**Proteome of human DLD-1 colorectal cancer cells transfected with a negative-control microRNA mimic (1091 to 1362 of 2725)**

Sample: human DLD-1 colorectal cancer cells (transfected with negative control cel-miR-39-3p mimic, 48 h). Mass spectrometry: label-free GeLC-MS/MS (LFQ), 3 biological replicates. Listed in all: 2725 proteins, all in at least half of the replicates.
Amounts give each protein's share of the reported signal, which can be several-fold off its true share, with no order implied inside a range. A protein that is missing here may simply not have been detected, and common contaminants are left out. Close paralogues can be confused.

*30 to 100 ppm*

| symbol | protein id | name |
| --- | --- | --- |
| ABCD3 | P28288 | ATP-binding cassette sub-family D member 3 |
| ACACA/ACACB | Q13085 | Acetyl-CoA carboxylase 1 |
| ACAD9 | Q9H845 | Complex I assembly factor ACAD9, mitochondrial |
| ACSL3 | O95573 | Fatty acid CoA ligase Acsl3 |
| ACSL5 | Q9ULC5 | Long-chain-fatty-acid--CoA ligase 5 |
| ACTL6A/ACTL6B | O96019 | Actin-like protein 6A |
| ADGRE5/ADGRE2 | P48960 | Adhesion G protein-coupled receptor E5 |
| ADI1 | Q9BV57 | Acireductone dioxygenase |
| ADK | P55263 | Adenosine kinase |
| AIMP2 | Q13155 | Aminoacyl tRNA synthase complex-interacting multifunctional protein 2 |
| AK1/AK5 | P00568 | Adenylate kinase isoenzyme 1 |
| ALDH2/ALDH1A1 | P05091 | Aldehyde dehydrogenase, mitochondrial |
| ALDH3A2/ALDH3B1 | P51648 | Aldehyde dehydrogenase family 3 member A2 |
| ALDOC | P09972 | Fructose-bisphosphate aldolase C |
| ANXA7 | P20073 | Annexin A7 |
| AP2M1 | Q96CW1 | AP-2 complex subunit mu |
| AP3D1 | O14617 | AP-3 complex subunit delta-1 |
| ARFIP1 | P53367 | Arfaptin-1 |
| ATL2/ATL1 | Q8NHH9 | Atlastin-2 |
| ATP1B1 | P05026 | Sodium/potassium-transporting ATPase subunit beta-1 |
| ATP5MG | O75964 | ATP synthase F(0) complex subunit g, mitochondrial |
| BANF1 | O75531 | Barrier-to-autointegration factor |
| BIN1 | O00499 | Myc box-dependent-interacting protein 1 |
| BIRC6 | Q9NR09 | Dual E2 ubiquitin-conjugating enzyme/E3 ubiquitin-protein ligase BIRC6 |
| BLVRA | P53004 | Biliverdin reductase A |
| BOP1 | Q14137 | Ribosome biogenesis protein BOP1 |
| CA2 | P00918 | Carbonic anhydrase 2 |
| CAB39/CAB39L | Q9Y376 | Calcium-binding protein 39 |
| CAPZA2 | P47755 | F-actin-capping protein subunit alpha-2 |
| CARM1 | Q86X55 | Histone-arginine methyltransferase CARM1 |
| CCDC124 | Q96CT7 | Coiled-coil domain-containing protein 124 |
| CCDC6 | Q16204 | Coiled-coil domain-containing protein 6 |
| CCDC86 | Q9H6F5 | Coiled-coil domain-containing protein 86 |
| CDK11B/CDK11A | P21127 | Cyclin-dependent kinase 11B |
| CEBPZ | Q03701 | CCAAT/enhancer-binding protein zeta |
| CELF1/CELF2 | Q92879 | CUGBP Elav-like family member 1 |
| CHERP | Q8IWX8 | Calcium homeostasis endoplasmic reticulum protein |
| CLIC4 | Q9Y696 | Chloride intracellular channel protein 4 |
| CLINT1 | Q14677 | Clathrin interactor 1 |
| CLPP | Q16740 | ATP-dependent Clp protease proteolytic subunit, mitochondrial |
| CMAS | Q8NFW8 | N-acylneuraminate cytidylyltransferase |
| CNBP | P62633 | CCHC-type zinc finger nucleic acid binding protein |
| CNOT1 | A5YKK6 | CCR4-NOT transcription complex subunit 1 |
| CNP | P09543 | 2',3'-cyclic-nucleotide 3'-phosphodiesterase |
| COASY | Q13057 | Bifunctional coenzyme A synthase |
| COPS4 | Q9BT78 | COP9 signalosome complex subunit 4 |
| COPS6 | Q7L5N1 | COP9 signalosome complex subunit 6 |
| COX5A | P20674 | Cytochrome c oxidase subunit 5A, mitochondrial |
| CPSF3 | Q9UKF6 | Cleavage and polyadenylation specificity factor subunit 3 |
| CPSF7 | Q8N684 | Cleavage and polyadenylation specificity factor subunit 7 |
| CSNK2B | P67870 | Casein kinase II subunit beta |
| CTBP2 | P56545 | C-terminal-binding protein 2 |
| CTNNBL1 | Q8WYA6 | Beta-catenin-like protein 1 |
| CYP51A1 | Q16850 | Lanosterol 14-alpha demethylase |
| DBI | P07108 | Acyl-CoA-binding protein |
| DBNL | Q9UJU6 | Drebrin-like protein |
| DDT/DDTL | P30046 | D-dopachrome decarboxylase |
| DDX23 | Q9BUQ8 | Probable ATP-dependent RNA helicase DDX23 |
| DDX47 | Q9H0S4 | Probable ATP-dependent RNA helicase DDX47 |
| DDX54 | Q8TDD1 | ATP-dependent RNA helicase DDX54 |
| DDX56 | Q9NY93 | Probable ATP-dependent RNA helicase DDX56 |
| DFFA | O00273 | DNA fragmentation factor subunit alpha |
| DHCR24 | Q15392 | Delta(24)-sterol reductase |
| DNAJC2 | Q99543 | DnaJ homolog subfamily C member 2 |
| DNPH1 | O43598 | 5-hydroxymethyl-dUMP N-hydrolase |
| DTYMK | P23919 | Thymidylate kinase |
| DYNC1LI1 | Q9Y6G9 | Cytoplasmic dynein 1 light intermediate chain 1 |
| DYNC1LI2 | O43237 | Cytoplasmic dynein 1 light intermediate chain 2 |
| EDC4 | Q6P2E9 | Enhancer of mRNA-decapping protein 4 |
| EHD4 | Q9H223 | EH domain-containing protein 4 |
| EIF2AK2 | P19525 | Interferon-induced, double-stranded RNA-activated protein kinase |
| EIF2B2 | P49770 | Translation initiation factor eIF2B subunit beta |
| EIF4E | P06730 | Eukaryotic translation initiation factor 4E |
| EML4 | Q9HC35 | Echinoderm microtubule-associated protein-like 4 |
| ERLIN2 | O94905 | Erlin-2 |
| FAF2 | Q96CS3 | FAS-associated factor 2 |
| FKBP1A | P62942 | Peptidyl-prolyl cis-trans isomerase FKBP1A |
| FKBP5 | Q13451 | Peptidyl-prolyl cis-trans isomerase FKBP5 |
| FTSJ3 | Q8IY81 | pre-rRNA 2'-O-ribose RNA methyltransferase FTSJ3 |
| GDA | Q9Y2T3 | Guanine deaminase |
| GDI1 | P31150 | Rab GDP dissociation inhibitor alpha |
| GDPD3 | Q7L5L3 | Lysophospholipase D GDPD3 |
| GNAI3 | P08754 | Guanine nucleotide-binding protein G(i) subunit alpha-3 |
| GNL1 | P36915 | Guanine nucleotide-binding protein-like 1 |
| GOLGB1/CGAS | Q14789 | Golgin subfamily B member 1 |
| GORASP2 | Q9H8Y8 | Golgi reassembly-stacking protein 2 |
| GPS1 | Q13098 | COP9 signalosome complex subunit 1 |
| GRB2 | P62993 | Growth factor receptor-bound protein 2 |
| GTF2F2 | P13984 | General transcription factor IIF subunit 2 |
| HCFC1/HCFC2 | P51610 | Host cell factor 1 |
| HDGFL2/HDGFL3 | Q7Z4V5 | Hepatoma-derived growth factor-related protein 2 |
| HEATR1 | Q9H583 | HEAT repeat-containing protein 1 |
| HECTD1 | Q9ULT8 | E3 ubiquitin-protein ligase HECTD1 |
| HELLS | Q9NRZ9 | Lymphoid-specific helicase |
| HM13 | Q8TCT9 | Signal peptide peptidase |
| HMBS | P08397 | Porphobilinogen deaminase |
| HOOK1 | Q9UJC3 | Protein Hook homolog 1 |
| HSDL2 | Q6YN16 | Hydroxysteroid dehydrogenase-like protein 2 |
| HSPBP1 | Q9NZL4 | Hsp70-binding protein 1 |
| IGF2BP2 | Q9Y6M1 | Insulin-like growth factor 2 mRNA-binding protein 2 |
| ILK | Q13418 | Scaffold protein ILK |
| KIF11 | P52732 | Kinesin-like protein KIF11 |
| KPNA6/KPNA5 | O60684 | Importin subunit alpha-7 |
| LARP1/LARP1B | Q6PKG0 | La-related protein 1 |
| LMAN2 | Q12907 | Vesicular integral-membrane protein VIP36 |
| M6PR | P20645 | Cation-dependent mannose-6-phosphate receptor |
| MCCC2 | Q9HCC0 | Methylcrotonoyl-CoA carboxylase beta chain, mitochondrial |
| MCMBP | Q9BTE3 | Mini-chromosome maintenance complex-binding protein |
| MOB1A/MOB1B | Q9H8S9 | MOB kinase activator 1A |
| MPHOSPH10 | O00566 | U3 small nucleolar ribonucleoprotein protein MPP10 |
| MPST | P25325 | 3-mercaptopyruvate sulfurtransferase |
| MRPL12 | P52815 | Large ribosomal subunit protein bL12m |
| MTAP | Q13126 | S-methyl-5'-thioadenosine phosphorylase |
| MTHFD1L | Q6UB35 | Monofunctional C1-tetrahydrofolate synthase, mitochondrial |
| MTPN | P58546 | Myotrophin |
| MYH14 | Q7Z406 | Myosin-14 |
| MYO18A | Q92614 | Unconventional myosin-XVIIIa |
| MYO1D | O94832 | Unconventional myosin-Id |
| NAGK | Q9UJ70 | N-acetyl-D-glucosamine kinase |
| NCAPH | Q15003 | Condensin complex subunit 2 |
| NCBP1 | Q09161 | Nuclear cap-binding protein subunit 1 |
| NDUFA8 | P51970 | NADH dehydrogenase [ubiquinone] 1 alpha subcomplex subunit 8 |
| NDUFS2 | O75306 | NADH dehydrogenase [ubiquinone] iron-sulfur protein 2, mitochondrial |
| NDUFV1 | P49821 | NADH dehydrogenase [ubiquinone] flavoprotein 1, mitochondrial |
| NIFK | Q9BYG3 | MKI67 FHA domain-interacting nucleolar phosphoprotein |
| NIPSNAP1 | Q9BPW8 | Protein NipSnap homolog 1 |
| NNT | Q13423 | NAD(P) transhydrogenase, mitochondrial |
| NOB1 | Q9ULX3 | RNA-binding protein NOB1 |
| NOMO1 | Q15155 | BOS complex subunit NOMO1 |
| NOP16 | Q9Y3C1 | Nucleolar protein 16 |
| NPC2 | P61916 | NPC intracellular cholesterol transporter 2 |
| NT5E | P21589 | 5'-nucleotidase |
| NUFIP2 | Q7Z417 | FMR1-interacting protein NUFIP2 |
| NUP153 | P49790 | Nuclear pore complex protein Nup153 |
| NUP205 | Q92621 | Nuclear pore complex protein Nup205 |
| NUP98 | P52948 | Nuclear pore complex protein Nup98-Nup96 |
| NUTF2 | P61970 | Nuclear transport factor 2 |
| OGA | O60502 | Protein O-GlcNAcase |
| OGDH/OGDHL | Q02218 | 2-oxoglutarate dehydrogenase complex component E1 |
| OPA1 | O60313 | Dynamin-like GTPase OPA1, mitochondrial |
| P4HA1 | P13674 | Prolyl 4-hydroxylase subunit alpha-1 |
| PABPN1/BCL2L2/PABPN1L | Q86U42 | Polyadenylate-binding protein 2 |
| PAFAH1B2 | P68402 | Platelet-activating factor acetylhydrolase IB subunit alpha2 |
| PCYOX1 | Q9UHG3 | Prenylcysteine oxidase 1 |
| PDCD5 | O14737 | Programmed cell death protein 5 |
| PDCD6 | O75340 | Programmed cell death protein 6 |
| PDS5A | Q29RF7 | Sister chromatid cohesion protein PDS5 homolog A |
| PEPD | P12955 | Xaa-Pro dipeptidase |
| PFDN2 | Q9UHV9 | Prefoldin subunit 2 |
| PFDN5 | Q99471 | Prefoldin subunit 5 |
| PFKL | P17858 | ATP-dependent 6-phosphofructokinase, liver type |
| PGM3 | O95394 | Phosphoacetylglucosamine mutase |
| PITPNB | P48739 | Phosphatidylinositol transfer protein beta isoform |
| PKP2 | Q99959 | Plakophilin-2 |
| PLAA | Q9Y263 | Phospholipase A-2-activating protein |
| PLS1 | Q14651 | Plastin-1 |
| POLDIP2 | Q9Y2S7 | Polymerase delta-interacting protein 2 |
| POLDIP3 | Q9BY77 | Polymerase delta-interacting protein 3 |
| POLR1C | O15160 | DNA-directed RNA polymerases I and III subunit RPAC1 |
| POLR2B | P30876 | DNA-directed RNA polymerase II subunit RPB2 |
| POP1 | Q99575 | Ribonucleases P/MRP protein subunit POP1 |
| PPFIBP1/PPFIBP2 | Q86W92 | Liprin-beta-1 |
| PPIF | P30405 | Peptidyl-prolyl cis-trans isomerase F, mitochondrial |
| PPP1R12A/PPP1R12B | O14974 | Protein phosphatase 1 regulatory subunit 12A |
| PPP5C | P53041 | Serine/threonine-protein phosphatase 5 |
| PREP | P48147 | Prolyl endopeptidase |
| PRPF3 | O43395 | U4/U6 small nuclear ribonucleoprotein Prp3 |
| PRPS2 | P11908 | Ribose-phosphate pyrophosphokinase 2 |
| PRRC2A | P48634 | Protein PRRC2A |
| PRSS23 | O95084 | Serine protease 23 |
| PSMB7 | Q99436 | Proteasome subunit beta type-7 |
| PSMD9 | O00233 | 26S proteasome non-ATPase regulatory subunit 9 |
| PTBP3 | O95758 | Polypyrimidine tract-binding protein 3 |
| PTPN11 | Q06124 | Tyrosine-protein phosphatase non-receptor type 11 |
| QPRT | Q15274 | Nicotinate-nucleotide pyrophosphorylase [carboxylating] |
| RAB21 | Q9UL25 | Ras-related protein Rab-21 |
| RAB3GAP1 | Q15042 | Rab3 GTPase-activating protein catalytic subunit |
| RALA | P11233 | Ras-related protein Ral-A |
| RAP1GDS1 | P52306 | Rap1 GTPase-GDP dissociation stimulator 1 |
| RBM28 | Q9NW13 | RNA-binding protein 28 |
| RBM3 | P98179 | RNA-binding protein 3 |
| RBM47/RBM46/A1CF | A0AV96 | RNA-binding protein 47 |
| RBM8A | Q9Y5S9 | RNA-binding protein 8A |
| REXO2 | Q9Y3B8 | Oligoribonuclease, mitochondrial |
| RFC4 | P35249 | Replication factor C subunit 4 |
| RNPS1 | Q15287 | RNA-binding protein with serine-rich domain 1 |
| RO60 | P10155 | RNA-binding protein RO60 |
| RPF2 | Q9H7B2 | Ribosome production factor 2 homolog |
| RPL35A | P18077 | Large ribosomal subunit protein eL33 |
| RPLP1 | P05386 | Large ribosomal subunit protein P1 |
| RPS24 | P62847 | Small ribosomal subunit protein eS24 |
| RRP9 | O43818 | U3 small nucleolar RNA-interacting protein 2 |
| S100A16 | Q96FQ6 | Protein S100-A16 |
| S100A6 | P06703 | Protein S100-A6 |
| SACM1L | Q9NTJ5 | Phosphatidylinositol-3-phosphatase SAC1 |
| SAE1 | Q9UBE0 | SUMO-activating enzyme subunit 1 |
| SCAMP3 | O14828 | Secretory carrier-associated membrane protein 3 |
| SCP2 | P22307 | Sterol carrier protein 2 |
| SCRIB | Q14160 | Protein scribble homolog |
| SDF4 | Q9BRK5 | 45 kDa calcium-binding protein |
| SEC16A | O15027 | Protein transport protein Sec16A |
| SEC23IP | Q9Y6Y8 | SEC23-interacting protein |
| SEC63 | Q9UGP8 | Translocation protein SEC63 homolog |
| SF3A2 | Q15428 | Splicing factor 3A subunit 2 |
| SGPL1 | O95470 | Sphingosine-1-phosphate lyase 1 |
| SGTA | O43765 | Small glutamine-rich tetratricopeptide repeat-containing protein alpha |
| SH3GL1/SH3GL2 | Q99961 | Endophilin-A2 |
| SKP1 | P63208 | S-phase kinase-associated protein 1 |
| SLBP | Q14493 | Histone RNA hairpin-binding protein |
| SLC29A1 | Q99808 | Equilibrative nucleoside transporter 1 |
| SLK | Q9H2G2 | STE20-like serine/threonine-protein kinase |
| SLTM | Q9NWH9 | SAFB-like transcription modulator |
| SMS | P52788 | Spermine synthase |
| SNRNP40 | Q96DI7 | U5 small nuclear ribonucleoprotein 40 kDa protein |
| SNX6 | Q9UNH7 | Sorting nexin-6 |
| SOD2 | P04179 | Superoxide dismutase [Mn], mitochondrial |
| SPAG9/MAPK8IP3 | O60271 | C-Jun-amino-terminal kinase-interacting protein 4 |
| SPCS2 | Q15005 | Signal peptidase complex subunit 2 |
| SPINT1 | O43278 | Kunitz-type protease inhibitor 1 |
| SPR | P35270 | Sepiapterin reductase |
| SRI | P30626 | Sorcin |
| SRP9 | P49458 | Signal recognition particle 9 kDa protein |
| SRPK1/SRPK3 | Q96SB4 | SRSF protein kinase 1 |
| SRPRA | P08240 | Signal recognition particle receptor subunit alpha |
| SRRM1 | Q8IYB3 | Serine/arginine repetitive matrix protein 1 |
| SRSF11 | Q05519 | Serine/arginine-rich splicing factor 11 |
| SSBP1 | Q04837 | Single-stranded DNA-binding protein, mitochondrial |
| SSR4 | P51571 | Translocon-associated protein subunit delta |
| STK24 | Q9Y6E0 | Serine/threonine-protein kinase 24 |
| STXBP2 | Q15833 | Syntaxin-binding protein 2 |
| SUCLG1 | P53597 | Succinate--CoA ligase [ADP/GDP-forming] subunit alpha, mitochondrial |
| SUMO1 | P63165 | Small ubiquitin-related modifier 1 |
| SYAP1 | Q96A49 | Synapse-associated protein 1 |
| TBCB | Q99426 | Tubulin-folding cofactor B |
| TBL3 | Q12788 | Transducin beta-like protein 3 |
| TBRG4 | Q969Z0 | FAST kinase domain-containing protein 4 |
| TCEA1/TCEA2 | P23193 | Transcription elongation factor A protein 1 |
| TFG | Q92734 | Protein TFG |
| TICAM2/TMED7 | Q86XR7 | TIR domain-containing adapter molecule 2 |
| TK1 | P04183 | Thymidine kinase, cytosolic |
| TMEM33 | P57088 | Transmembrane protein 33 |
| TMSB10 | P63313 | Thymosin beta-10 |
| TOMM22 | Q9NS69 | Mitochondrial import receptor subunit TOM22 homolog |
| TOR1AIP2 | Q8NFQ8 | Torsin-1A-interacting protein 2 |
| TPP1 | O14773 | Tripeptidyl-peptidase 1 |
| TPX2 | Q9ULW0 | Targeting protein for Xklp2 |
| TRA2A | Q13595 | Transformer-2 protein homolog alpha |
| TSR1 | Q2NL82 | Pre-rRNA-processing protein TSR1 homolog |
| TUBB6 | Q9BUF5 | Tubulin beta-6 chain |
| TXNDC12 | O95881 | Thioredoxin domain-containing protein 12 |
| TYMS | P04818 | Thymidylate synthase |
| UBA2 | Q9UBT2 | SUMO-activating enzyme subunit 2 |
| UBE2L3 | P68036 | Ubiquitin-conjugating enzyme E2 L3 |
| UBTF | P17480 | Nucleolar transcription factor 1 |
| UCHL3 | P15374 | Ubiquitin carboxyl-terminal hydrolase isozyme L3 |
| UCHL5 | Q9Y5K5 | Ubiquitin carboxyl-terminal hydrolase isozyme L5 |
| UFC1 | Q9Y3C8 | Ubiquitin-fold modifier-conjugating enzyme 1 |
| UFD1 | Q92890 | Ubiquitin recognition factor in ER-associated degradation protein 1 |
| UROD | P06132 | Uroporphyrinogen decarboxylase |
| USP9X | Q93008 | Ubiquitin carboxyl-terminal hydrolase 9X |
| UTP14A/UTP14C | Q9BVJ6 | U3 small nucleolar RNA-associated protein 14 homolog A |
| UTP18 | Q9Y5J1 | U3 small nucleolar RNA-associated protein 18 homolog |
| VPS26A | O75436 | Vacuolar protein sorting-associated protein 26A |
| WBP11 | Q9Y2W2 | WW domain-binding protein 11 |
| WDR12 | Q9GZL7 | Ribosome biogenesis protein WDR12 |
| WDR77 | Q9BQA1 | Methylosome protein WDR77 |
| XPO5 | Q9HAV4 | Exportin-5 |
| XPO7 | Q9UIA9 | Exportin-7 |
| YBX3 | P16989 | Y-box-binding protein 3 |
| YTHDF2 | Q9Y5A9 | YTH domain-containing family protein 2 |
| YTHDF3 | Q7Z739 | YTH domain-containing family protein 3 |
| ZC3H14 | Q6PJT7 | Zinc finger CCCH domain-containing protein 14 |